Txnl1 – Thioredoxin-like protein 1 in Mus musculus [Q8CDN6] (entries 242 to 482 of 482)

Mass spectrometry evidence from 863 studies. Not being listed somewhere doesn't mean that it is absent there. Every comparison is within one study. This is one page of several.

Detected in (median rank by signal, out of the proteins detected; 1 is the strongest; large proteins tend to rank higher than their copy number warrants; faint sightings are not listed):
heart infarct border zone; rank 800 of 2900 (1 study)
colon; rank 860 of 3300 (12 studies, middle half 740 to 940)
bone marrow neutrophils; rank 960 of 4000 (3 studies, 770 to 1100)
corpus callosum; rank 1100 of 5100 (2 studies, 910 to 1200)
aortic root; rank 750 of 2400 (1 study)
naive CD4+ T cells; rank 900 of 3500 (4 studies, 780 to 2700)
N9 microglia; rank 1200 of 6300 (1 study)
hepatocytes; rank 1100 of 5300 (4 studies, 670 to 1600)
distal colon; rank 1200 of 6000 (1 study)
sublingual gland; rank 980 of 3900 (1 study)
cerebellum; rank 960 of 3600 (11 studies, middle half 700 to 1100)
cortical GFP-negative cells; rank 1000 of 3900 (2 studies, 990 to 1000)
proximal colon; rank 1200 of 5900 (1 study)
kidney tubules; rank 1300 of 6100 (2 studies, 890 to 1600)
prefrontal cortex; rank 1200 of 5600 (4 studies, 930 to 1400)
forepaw; rank 970 of 3500 (1 study)
MIN6 cells; rank 1200 of 5600 (2 studies, 490 to 2000)
brown adipose tissue; rank 1100 of 4600 (9 studies, middle half 1000 to 1300)
Th17 cells; rank 1100 of 4600 (2 studies, 400 to 1900)
glomerular endothelial cells; rank 1100 of 4000 (1 study)
Hoxb8-derived neutrophils; rank 1000 of 3900 (1 study)
lymph node fibroblastic reticular cells; rank 880 of 2800 (1 study)
monocytic MDSCs; rank 730 of 1900 (1 study)
type II pneumocytes; rank 680 of 1600 (1 study)
NSC-34 cells; rank 1400 of 6300 (1 study)
mesangial cells; rank 1000 of 3500 (1 study)
aorta; rank 1000 of 3600 (5 studies, 960 to 1100)
saliva; rank 920 of 2700 (1 study)
quadriceps muscle; rank 980 of 3100 (3 studies, 610 to 1200)
small intestine epithelium; rank 1200 of 4200 (2 studies, 1100 to 1200)
pulmonary artery smooth muscle cells; rank 840 of 2200 (1 study)
full-grown oocytes; rank 1000 of 3200 (2 studies, 640 to 1400)
cornea; rank 600 of 1100 (1 study)
ascites; rank 690 of 1500 (2 studies, 540 to 840)
colon crypt stem cells; rank 730 of 1600 (1 study)
heart left ventricle; rank 860 of 2200 (7 studies, 480 to 1500)
glomerulus; rank 1200 of 4200 (5 studies, 350 to 2100)
EpH4 cells; rank 780 of 1800 (1 study)
nucleus accumbens; rank 800 of 1900 (3 studies, 500 to 1100)
tendon; rank 1000 of 3000 (2 studies, 660 to 1400)
hippocampal slice culture; rank 800 of 1800 (1 study)
colon absorptive progenitor cells; rank 770 of 1600 (1 study)
ileum; rank 770 of 1600 (3 studies, 670 to 1100)
medial forebrain bundle; rank 740 of 1500 (1 study)
submandibular gland; rank 1200 of 3900 (1 study)
muscle; rank 1100 of 3500 (2 studies, 1100 to 1200)
colon secretory progenitor cells; rank 650 of 1100 (1 study)
dentate gyrus granule cell layer; rank 1200 of 3700 (1 study)
bone marrow-derived dendritic cells; rank 1100 of 2900 (2 studies, 780 to 1300)
hippocampal CA pyramidal cell layer; rank 1200 of 3800 (1 study)
hepatocellular carcinoma tumor; rank 650 of 1100 (1 study)
primary neurons; rank 1900 of 9200 (1 study)
colon enterocytes; rank 770 of 1500 (1 study)
kidney (Mus musculus with Mouse kidney parvovirus); rank 910 of 2100 (1 study)
abscess interface (Mus musculus with Staphylococcus aureus); rank 940 of 2200 (1 study)
trachea; rank 720 of 1300 (1 study)
ventral mesencephalon; rank 770 of 1500 (1 study)
MH22a cells; rank 1600 of 6300 (1 study)
liver endothelial cells; rank 1300 of 4100 (1 study)
motor cortex; rank 930 of 2100 (1 study)
KP-1 cells; rank 1300 of 3600 (1 study)
suprachiasmatic nucleus; rank 810 of 1500 (1 study)
brain endothelial cells; rank 1400 of 4300 (5 studies, 610 to 1800)
cardiomyocytes; rank 900 of 1800 (3 studies, 640 to 980)
intestinal crypts; rank 1300 of 3800 (2 studies, 540 to 2100)
kidney cortex; rank 880 of 1700 (2 studies, 830 to 940)
sperm; rank 1400 of 4600 (2 studies, 1300 to 1600)
colon epithelial cells; rank 1500 of 4700 (5 studies, 460 to 1800)
spinal cord stem cell cultures; rank 1500 of 4900 (1 study)
Purkinje cells; rank 1100 of 2600 (1 study)
caudate putamen; rank 850 of 1500 (1 study)
circle of Willis; rank 1400 of 4000 (1 study)
liver sinusoidal endothelial cells; rank 1800 of 6500 (1 study)
tear fluid; rank 820 of 1300 (2 studies, 560 to 1100)
aortic arch; rank 1000 of 1900 (2 studies, 600 to 1400)
triceps brachii muscle; rank 1000 of 2000 (1 study)
kidney abscess (Mus musculus with Staphylococcus aureus); rank 1100 of 2100 (1 study)
cortical projection neurons; rank 890 of 1400 (1 study)
bone marrow-derived dendritic cells (Mus musculus with Murine coronavirus); rank 1200 of 2600 (1 study)
mixed forebrain culture; rank 1400 of 3300 (1 study)
Y1 cells; rank 1500 of 3400 (1 study)
synovial fluid; rank 1100 of 2000 (1 study)
medial prefrontal cortex; rank 1300 of 2400 (1 study)
B16 cells; rank 1900 of 5600 (1 study)
ear dermis; rank 1200 of 2000 (1 study)
B16-F10 cells; rank 2300 of 7400 (1 study)
cerebrospinal fluid; rank 1200 of 1900 (3 studies, 1000 to 1300)
cultured hippocampal neurons; rank 1800 of 4400 (1 study)
colon epithelium (Mus musculus with Citrobacter rodentium); rank 2200 of 6300 (1 study)
TtT/GF cells; rank 1300 of 2000 (1 study)
dentate gyrus; rank 1800 of 3800 (2 studies, 1700 to 2000)
skeletal muscle fibers; rank 1300 of 1800 (1 study)
superior mesenteric artery; rank 1600 of 2400 (1 study)
gastric epithelial cells; rank 2200 of 4400 (1 study)
bone marrow inflammatory monocytes; rank 2900 of 6700 (1 study)
liver-recruited macrophages; rank 2500 of 4600 (1 study)
mini-oocytes; rank 3000 of 6000 (1 study)
colon (Mus musculus with Citrobacter rodentium); rank 2900 of 4700 (1 study)
hippocampal graft (Homo sapiens with Mus musculus); rank 5200 of 7600 (1 study)
mammary xenograft tumor (Homo sapiens with Mus musculus); rank 5500 of 8100 (1 study)

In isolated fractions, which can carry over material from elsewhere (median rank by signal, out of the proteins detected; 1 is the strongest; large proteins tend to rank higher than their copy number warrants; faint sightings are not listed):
small intestinal epithelial cells, cytosol; rank 240 of 4900 (1 study)
bone marrow, cytoplasm; rank 300 of 7300 (1 study)
cancer-associated fibroblasts, culture medium; rank 250 of 3400 (1 study)
hepatic stellate cells, cytosol; rank 240 of 3100 (1 study)
hippocampus, cytosol; rank 420 of 7800 (1 study)
cortical neurons, membranes; rank 230 of 1900 (1 study)
hepatocytes, culture medium; rank 200 of 1400 (1 study)
embryonic fibroblasts, cytoplasm; rank 240 of 2000 (1 study)
fibroblasts, culture medium; rank 240 of 1900 (2 studies, 240 to 250)
dental epithelium, nucleus; rank 260 of 2000 (1 study)
mesothelial cells, cytosol; rank 380 of 4200 (1 study)
retina, membranes; rank 400 of 4200 (1 study)
cerebral cortex, cytosol; rank 570 of 8200 (1 study)
C2C12 cells, cytoplasm; rank 580 of 6900 (1 study)
astrocytes, culture medium; rank 420 of 3400 (1 study)
pancreas, soluble fraction; rank 460 of 4000 (1 study)
frontal cortex, synaptosomes; rank 400 of 3000 (1 study)
cortical cultures, culture medium (Mus musculus with Human alphaherpesvirus 1); rank 380 of 2600 (1 study)
liver, membranes; rank 470 of 3500 (1 study)
MC38 cells, culture medium; rank 340 of 1800 (1 study)
cortical cultures, culture medium; rank 410 of 2500 (1 study)
gonadal white adipocytes, culture medium; rank 690 of 6900 (1 study)
pancreatic cancer cells, culture medium; rank 440 of 2800 (1 study)
bone marrow-derived macrophages, culture medium; rank 290 of 1200 (1 study)
9091 pancreatic cancer cells, culture medium; rank 450 of 2700 (1 study)
brain microvessels, microvascular fragments; rank 840 of 9100 (1 study)
MH-S cells, extracellular vesicles; rank 580 of 4300 (1 study)
MIN6 cells, culture medium; rank 300 of 1100 (1 study)
cytotoxic T cells, culture medium; rank 300 of 1000 (1 study)
skeletal muscle, cytosol; rank 370 of 1500 (1 study)
embryonic stem cells, cytosol; rank 570 of 3300 (1 study)
liver, extracellular vesicles; rank 370 of 1400 (1 study)
skeletal muscle, soluble fraction; rank 570 of 3100 (1 study)
iKras PDAC cells, OOPS organic phase; rank 540 of 2600 (1 study)
bone marrow neutrophils, neutrophil extracellular traps (Mus musculus with SFTS virus); rank 690 of 4200 (1 study)
intestinal organoids, mitochondria; rank 560 of 2700 (1 study)
gastrocnemius muscle, soluble fraction; rank 710 of 4300 (1 study)
C2C12 cells, nucleus; rank 830 of 5800 (1 study)
8661 pancreatic cancer cells, culture medium; rank 570 of 2600 (1 study)
bone marrow neutrophils, neutrophil extracellular traps; rank 760 of 4600 (1 study)
E0771 LM2 cells, plasma membrane; rank 690 of 3300 (1 study)
small intestinal epithelial cells, membranes; rank 970 of 6400 (1 study)
embryonic fibroblasts, membranes; rank 740 of 3700 (1 study)
GT1-7 cells, mitochondria; rank 730 of 3400 (1 study)
cortical neuron soma, soma; rank 950 of 5800 (1 study)
cortical neuron neurites, neurites; rank 850 of 4500 (1 study)
epiblast stem cells, chromatin; rank 800 of 4000 (1 study)
liver, post-nuclear supernatant; rank 780 of 3800 (1 study)
liver, cytoplasm; rank 1000 of 6600 (1 study)
heart left ventricle, soluble fraction; rank 810 of 3800 (1 study)
iKras PDAC cells, RNA-bound proteins (OOPS interface); rank 610 of 2200 (1 study)
GT1-7 cells, light organelle pellet; rank 780 of 3500 (1 study)
brain, synaptoneurosomes; rank 860 of 4300 (1 study)
stem cells, chromatin; rank 870 of 4300 (1 study)
embryonic stem cells, chromatin; rank 780 of 3400 (4 studies, 540 to 1400)
cerebral cortex, synaptosomes; rank 1200 of 8100 (1 study)
primary myoblasts, cytoplasm; rank 840 of 3800 (1 study)
lung, nuclear extract; rank 1200 of 7400 (1 study)
embryonic stem cells, nucleus; rank 920 of 4200 (1 study)
inferior colliculus, synaptosome-enriched P2 fraction; rank 990 of 4700 (1 study)
hepatic stellate cells, membranes; rank 900 of 3900 (1 study)
brain, synaptic vesicles; rank 820 of 3100 (1 study)
spinal cord, insoluble fraction; rank 900 of 3800 (1 study)
early differentiated embryonic stem cells, chromatin; rank 950 of 4200 (1 study)
kidney, nuclear extract; rank 1300 of 7200 (1 study)
retina outer nuclear layer, outer nuclear layer; rank 890 of 3200 (1 study)
liver, nuclear extract; rank 1300 of 6500 (1 study)
T-cell blasts, T-cell immunological synaptosomes; rank 990 of 3300 (1 study)
bone marrow, membranes; rank 1700 of 8500 (1 study)
hippocampus, synaptosomes; rank 1300 of 5000 (3 studies, 910 to 1400)
mesothelial cells, membranes; rank 1500 of 6000 (1 study)
cerebral cortex, synaptoneurosomes; rank 1900 of 8600 (1 study)
striatum, synaptosomes; rank 1900 of 7800 (1 study)

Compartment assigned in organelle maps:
cytosol; RAW264.7 cells
proteasome; E14TG2a cells

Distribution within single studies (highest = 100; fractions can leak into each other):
thymus 100, spleen 31, lung 19, kidney 2
heart 100, skeletal muscle 90, bone marrow 86, liver 84, down to stomach 41
fractions of neural stem cells: cytosol 100, whole 49, nucleus 7
fractions of 4T1 cells: large extracellular vesicles 100, 2800 g pellet 66, small extracellular vesicles 66, blebbisomes 56, down to motile vesicles 25

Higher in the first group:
primary B cells from mouse lymph nodes | activated vs naive | 2.1x (n=3)
CD19+ B cells sorted from lymph nodes of adult C57BL/6 mice | LPS and IL-4 (24 h) vs naive | 1.7x (n=3)
B cells purified from lymph nodes of adult C57BL/6 mice | anti-CD40 + IL-4 (40 h) vs naive | 1.7x (n=3)
B cells purified from lymph nodes of adult C57BL/6 mice | anti-IgM (40 h) vs naive | 2x (n=3)
B cells purified from lymph nodes of adult C57BL/6 mice | anti-IgM + anti-CD40 (40 h) vs naive | 2.1x (n=3)
B cells purified from lymph nodes of adult C57BL/6 mice | anti-IgM + anti-CD40 + IL-4 (40 h) vs naive | 2.2x (n=3)
B cells purified from lymph nodes of adult C57BL/6 mice | anti-IgM + IL-4 (40 h) vs naive | 2.1x (n=3)
bone marrow-derived macrophages from C57BL/6 mice differentiated in culture with M-CSF | PGN4.9 nanoadjuvant vs no nanoadjuvant, in IL-4-polarised macrophages | 2.1x (n=3)
CD8+ T cells from wild-type mice | CD3/CD28 stimulation for 48 h vs not stimulated, Foxk1 knockout | 1.7x (n=4)
mouse embryonic fibroblasts and early iPSC colonies during reprogramming with Yamanaka factors | day 3 vs day 0 of reprogramming, wild-type | 1.7x (n=3)
heart tissue of mice | heterozygous Chchd10 mutant knock-in vs wild type | 1.7x (n=4)
mouse kidney medullary (KM) cells | ethanol vs untreated, in wild-type cells | 1.6x (n=3)
liver of LAP-tTA/tetO-MYC mice | MYC-driven hepatocellular carcinoma (MYC on) vs normal liver (MYC off) | 2.5x (n=9)
cytoplasmic fraction of livers from 3-month-old C57BL/6 mice | hepatocyte-specific Atg7 knockout vs control | 2x
cytoplasmic fraction of livers from 3-month-old C57BL/6 mice | hepatocyte Atg7 knockout with p62 S351A vs control | 1.7x
lung of adult male C57BL/6 mice | LPS plus insulin vs saline control | 1.5x (n=3)
naive CD4+ T cells purified from spleens of mice | 24 h activation with anti-CD3/CD28 vs resting, young mice | 1.7x (n=3)
mouse NIH-3T3 fibroblasts | valinomycin with oleic acid vs valinomycin alone | 2x (n=3)
flow-sorted splenic CD4+ T cells from Plasmodium chabaudi-infected mice at day 6 of infection | activated (CD11a-positive) vs control (CD11a-negative) CD4+ T cells, in P2rx7 knockout mice | 1.7x (n=3)

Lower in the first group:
membrane fraction of bone marrow cells from INR leukemic mice co-cultured with bone marrow endothelial cells | Compound 27 Elovl1 inhibitor (7 days) vs vehicle | 3x (n=3)
EpCAM+ colonic epithelial cells sorted from distal colon of C57BL/6 mice | wild-type C. rodentium-attached cells (6 dpi) vs uninfected | 1.8x (n=3)
EpCAM+ colonic epithelial cells sorted from distal colon of C57BL/6 mice | CRM12 C. rodentium-attached cells (6 dpi) vs uninfected | 1.8x (n=3)
EpCAM+ colonic epithelial cells sorted from distal colon of C57BL/6 mice | C. rodentium-attached vs non-attached cells, wild-type infection at 6 dpi | 1.5x (n=3)
EpCAM+ colonic epithelial cells sorted from distal colon of C57BL/6 mice | C. rodentium-attached vs non-attached cells, CRM12 infection at 6 dpi | 1.5x (n=3)
ribosome-associated proteins enriched by RAPIDASH from mouse E14 embryonic stem cells vs ribosome-containing sucrose cushion pellet from mouse E14 embryonic stem cells | RAPIDASH eluate vs sucrose cushion pellet | 1.7x (n=3)
cytoplasmic fraction of livers from 3-month-old C57BL/6 mice | p62 T352A knock-in vs p62 wild type, both with hepatocyte Atg7 knockout | 1.7x
oocyte-like cells (mini-oocytes) induced in culture from mouse embryonic stem cells vs fully grown oocytes collected from ovaries of mice | 4F mini-oocytes (day 21) vs in vivo fully grown oocytes | 4x (n=3)
oocyte-like cells (mini-oocytes) induced in culture from mouse embryonic stem cells vs fully grown oocytes collected from ovaries of mice | 8F mini-oocytes (day 21) vs in vivo fully grown oocytes | 3x (n=3)
mouse NIH-3T3 fibroblasts | valinomycin vs vehicle | 1.8x (n=3)
spleen of C57BL/6J mice | 4 weeks vs 1 week of age | 1.6x (n=10)

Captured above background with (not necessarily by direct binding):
streptavidin pull-downs of biotinylated proteins from cortex of adult mice with astrocyte-specific AAV expression | astrocyte TurboID pull-down vs tdTomato control pull-down, both PBS-injected | 2.9x (n=3)
streptavidin pull-downs of biotinylated proteins from cortex of adult mice with astrocyte-specific AAV expression | astrocyte TurboID pull-down vs tdTomato control pull-down, both LPS-injected | 4.4x (n=3)
BioID streptavidin pull-downs from cultured mouse cortical neurons | SNCA BioID pull-down vs luciferase BioID control | 3.5x (n=3)
affinity pull-downs from cultured mouse cells | TBK1 pull-down vs GFP alone | 4x (n=8)
affinity pull-downs from cultured mouse cells | TUBA4A pull-down vs GFP alone | 2.9x (n=8)
streptavidin pull-downs of BirA*-fusion proximity labeling in mouse embryonic fibroblasts (MEFs) | BirA*-Roquin-1 pull-down vs BirA* alone | 2.1x (n=4)
streptavidin pull-downs of biotinylated proteins from mouse RAW264.7 macrophage cells expressing TurboID | TurboID-TTP pull-down vs TurboID alone, both after LPS for 4 h | 2.3x (n=3)

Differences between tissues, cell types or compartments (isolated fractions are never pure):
extracellular vesicles from mouse 4T1 breast cancer cells | MoVes vs small EVs | 2.4x lower (n=3)
extracellular vesicles from mouse 4T1 breast cancer cells | MoVes vs large EVs | 4.6x lower (n=3)
Mus musculus | brain capillary fraction vs whole brain lysate | 3x lower (n=4)
Mus musculus | isolated brain endothelial cells vs full brain tissue | 1.7x lower (n=4)
Mus musculus | cTECs vs mTECs | 1.3x higher (n=3)
Mus musculus | heart vs skeletal muscle | 1.4x higher (n=4)
Mus musculus nuclear extract | kidney vs liver, ZT7 | 1.6x higher (n=3)
Mus musculus nuclear extract | kidney vs liver, ZT10 | 2.4x lower (n=3)
Mus musculus | lung vs kidney | 9.1x higher (n=3)
Mus musculus nuclear extract | lung vs liver, ZT7 | 1.8x higher (n=3)
mouse neural stem cells | nucleus vs whole cell input | 6.9x lower (n=4)
mouse neural stem cells | nucleus vs cytosol | 14x lower (n=4)
Mus musculus | podocytes vs endothelial cells | 1.6x higher (n=5)
Mus musculus | preCFU-E vs preMegE, both wild type | 1.5x higher (n=3)
Mus musculus | epithelial cell-enriched fraction vs whole jejunum tissue | 1.8x lower (n=9)
Mus musculus T-cell blasts | exosomes vs parental cell lysate | 2.9x lower (n=3)
Mus musculus T-cell blasts | TIS vs parental cell lysate | 2.5x lower (n=3)
Mus musculus T-cell blasts | exosomes vs parental cell lysate | 1.7x lower (n=3)
Mus musculus | thymus vs spleen | 2.7x higher (n=3)

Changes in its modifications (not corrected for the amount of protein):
S113 phosphorylation (Q8CDN6): 3T3-L1 adipocytes differentiated in culture from fibroblasts | BCNU and auranofin (2 h) vs untreated, both without insulin | 2.4x lower (n=4)
S113 phosphorylation (Q8CDN6): 3T3-L1 adipocytes differentiated in culture from fibroblasts | BCNU and auranofin (2 h) vs untreated, both stimulated with insulin | 3.4x lower (n=4)
S113 phosphorylation (Q8CDN6): mouse 3T3-L1 adipocytes differentiated in culture | chronic insulin vs untreated, both insulin-stimulated | 1.5x higher (n=4)
S113 phosphorylation (Q8CDN6): mouse Ba/F3 cells expressing FLT3-ITD with the insertion in the juxtamembrane domain | quizartinib (24 h) vs untreated | 1.6x higher (n=4)
S9 phosphorylation (Q8CDN6): mouse 3T3-L1 adipocytes differentiated in culture | dexamethasone vs untreated, both insulin-stimulated | 2.1x higher (n=4)
S9 phosphorylation (Q8CDN6): mouse 3T3-L1 adipocytes differentiated in culture | dexamethasone vs untreated, both unstimulated | 2.9x higher (n=4)